# mt:Cyt-b, Cytochrome b, Drosophila melanogaster

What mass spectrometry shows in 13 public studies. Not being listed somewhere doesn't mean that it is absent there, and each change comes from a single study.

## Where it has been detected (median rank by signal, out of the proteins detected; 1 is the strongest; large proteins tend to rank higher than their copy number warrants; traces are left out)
- whole body [#260 of 3100 (3 studies, 170 to 1700)]
- flight muscle [#260 of 2200 (1 study)]
- prepupa [#720 of 6900 (1 study)]
- head [#780 of 4600 (4 studies, 280 to 1500)]
- larva [#1300 of 5100 (2 studies, 480 to 2200)]
- midgut [#1200 of 2400 (1 study)]
- testis [#3000 of 5700 (1 study)]

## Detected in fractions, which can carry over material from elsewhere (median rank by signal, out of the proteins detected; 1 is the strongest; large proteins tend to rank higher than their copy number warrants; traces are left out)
- L2-4 cells, membranes [#910 of 3900 (1 study)]

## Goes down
- P. entomophila infection (16 h) vs uninfected [dissected guts of adult male Drosophila melanogaster]: 1.6-fold (n=5)
- P. entomophila infection (16 h) vs uninfected [dissected guts of adult female Drosophila melanogaster]: 3-fold (n=5)
- 0 h RPF vs -4 h RPF [midguts of w1118 Drosophila melanogaster animals]: 1.8-fold (n=4)